**cobT (Nicotinate-nucleotide--dimethylbenzimidazole phosphoribosyltransferase), Pseudomonas aeruginosa**

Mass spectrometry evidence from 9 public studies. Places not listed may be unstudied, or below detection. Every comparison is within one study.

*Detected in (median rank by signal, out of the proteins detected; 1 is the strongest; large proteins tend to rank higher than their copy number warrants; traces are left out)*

* cultured cells (Pseudomonas aeruginosa with Pseudomonas phage WCHPA-P1): rank 910 of 3400 (1 study)
* cultured cells: rank 1800 of 3800 (6 studies, 1500 to 2600)
* cultured cells (Pseudomonas aeruginosa with Pseudomonas phage phiKZ): rank 1700 of 3000 (2 studies, 1600 to 1900)

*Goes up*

* nutrient-replete growth vs 48 h nitrogen starvation — Pseudomonas aeruginosa UCBPP-PA14 cells in MOPS minimal medium — 2.2x (n=4)
* 3 h vs 1 h of growth — Pseudomonas aeruginosa PA14 liquid cultures — 1.6x (n=4)

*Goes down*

* hydrogen peroxide (2 h) vs untreated 2 h control — Pseudomonas aeruginosa clinical isolate LESB58 grown in cation-adjusted Mueller-Hinton broth — 1.6x (n=4)